# Homo sapiens KMT5C Histone-lysine N-methyltransferase KMT5C [Q86Y97]

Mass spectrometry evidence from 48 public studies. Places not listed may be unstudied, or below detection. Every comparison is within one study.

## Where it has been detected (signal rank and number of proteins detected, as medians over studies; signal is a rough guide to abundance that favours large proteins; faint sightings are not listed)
  CD4+ T cells | rank 3400 of 7700 (1 study)
  Merkel cell carcinoma xenograft tumor (Homo sapiens with Mus musculus) | rank 4300 of 11000 (1 study)
  iPSC-derived neurons | rank 3800 of 8100 (3 studies, 2500 to 5500)
  K562 cells | rank 3800 of 7500 (5 studies, 2800 to 5400)
  NCI-H660 cells | rank 4800 of 9500 (1 study)
  induced pluripotent stem cells | rank 4800 of 8800 (2 studies, 3100 to 6600)
  H460 cells | rank 4200 of 6500 (1 study)
  HMy2.C1R cells | rank 4800 of 7700 (1 study)
  HEK293T cells | rank 4900 of 8100 (2 studies, 4400 to 5400)
  COR-L24 cells | rank 5100 of 8500 (1 study)
  iPSC-derived cardiomyocytes | rank 6100 of 11000 (1 study)
  MCF-7 cells | rank 5200 of 7800 (3 studies, 4000 to 5500)
  induced neurons | rank 5100 of 7600 (1 study)
  iPSC-derived neuronal cells | rank 5100 of 7600 (1 study)
  SH-SY5Y cells | rank 5500 of 8700 (1 study)
  D283 Med cells | rank 5800 of 9600 (1 study)
  MAST109 cells | rank 5700 of 8700 (1 study)
  medulloblastoma | rank 5500 of 8200 (1 study)
  medulloblastoma tumor | rank 5600 of 8300 (1 study)
  KCNR cells | rank 6000 of 8700 (1 study)
  prostate cancer cells | rank 6600 of 9600 (1 study)

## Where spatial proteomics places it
  nucleus | NCI-H1975 cells, NCI-H727 cells, HEK293 cells

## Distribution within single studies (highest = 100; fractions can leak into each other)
  MCF7 cells 100, LCC2 cells 68, SK-BR-3 cells 59, HCC1187 cells 56, down to BT-549 cells 33
  MDA-MB-157 cells 100, MCF7 cells 93, HCC1419 cells 91, T47D cells 81, down to HCC38 cells 44
  SUM185PE cells 100, MDA-MB-453 cells 79, HCC1937 cells 49, HCC2157 cells 43, down to MDA-MB-231 cells 26

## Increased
  human HMC3 microglial cells; narciclasine (24 h) vs DMSO: 1.6x (n=3)
  human Huh7 hepatoma cells; 10 mM FAC with copper vs untreated: 1.5x (n=4)
  H9 human embryonic stem cells differentiating into induced neurons by NGN2 induction; day 8 vs day 0 of neuronal differentiation: 1.6x (n=2)
  H9 human embryonic stem cells differentiating into induced neurons by NGN2 induction; day 10 vs day 0 of neuronal differentiation: 1.6x (n=2)
  H9 human embryonic stem cells differentiating into induced neurons by NGN2 induction; day 12 vs day 0 of neuronal differentiation: 1.5x (n=2)
  human KOLF2.1J iPSCs differentiated into neurons in culture; day 7 of neuronal differentiation vs undifferentiated iPSCs: 1.8x (n=5)
  human NGN3-inducible iPSC-derived neurons (NGN3m line) differentiated in culture; day 5 vs day 3 of doxycycline-induced NGN3 differentiation: 1.9x (n=3)
  human LUHMES cells differentiated towards neurons in culture; day 15 of differentiation vs day 0, wild type: quantified only in WT day 15 (n=3)
  early-stage non-small cell lung cancer tumours; squamous cell carcinoma vs adenocarcinoma: 1.4x (n=32)
  early-stage non-small cell lung cancer tumours; large cell neuroendocrine carcinoma vs adenocarcinoma: 2.3x (n=10)
  human MEL202 uveal melanoma cells with SF3B1 R625G mutation; talazoparib (50 nM, 48 h) vs DMSO: 1.3x (n=3)
  chromatin fraction of human U2OS cells; H2O2 (60 min) vs untreated: 1.6x (n=4)

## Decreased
  human A549 cells; influenza A virus infection (18 h) vs mock: quantified only in mock (n=3)
  human HEK293T cells; chronic heat stress 39 °C for 1 day vs 37 °C, wild type: 1.9x (n=3)
  proliferative early-passage human IMR90 lung fibroblasts; DMAG-17 (3 days) vs untreated: 1.6x (n=3)
  kidney organoids differentiated from human induced pluripotent stem cells; day 34 vs day 22 of differentiation: 3.7x (n=3)
  human MCF7 breast cancer cells; long-term estrogen-deprived (LTED) vs parental, both serum-starved and unstimulated: 2.2x (n=3)

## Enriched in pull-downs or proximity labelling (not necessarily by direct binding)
  streptavidin pull-downs after antibody-targeted ProtA-Turbo biotinylation in human MCF7 cells; H3K9me3-targeted ProtA-Turbo vs IgG-targeted control: 3.1x (n=3)
  human NCI-H69 small cell lung cancer cells; EZH2 ProtA-TurboID vs IgG control, after DMSO: 2.5x (n=3)
  StcE E447D mucin pull-downs from human SK-BR-3 breast cancer cell lysate vs human SK-BR-3 breast cancer cell lysate; StcE E447D pull-down vs unenriched lysate: 330x (n=3)
  streptavidin pull-downs after antibody-targeted ProtA-Turbo biotinylation in human U937 cells; H3K9me3-targeted ProtA-Turbo vs IgG-targeted control: 2.2x (n=3)

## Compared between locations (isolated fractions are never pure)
  Homo sapiens CD4+ T cells; nucleus vs cytosol, resting cells: 3.8x higher (n=3)
  Homo sapiens HEK293F cells; nuclear fraction vs cytoplasmic fraction: quantified only in nucleus input (n=4)

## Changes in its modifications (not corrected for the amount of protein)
  T416 phosphorylation (Q86Y97): human BT-474 cells; 10% serum (10 min) vs untreated: 1.7x higher (n=4)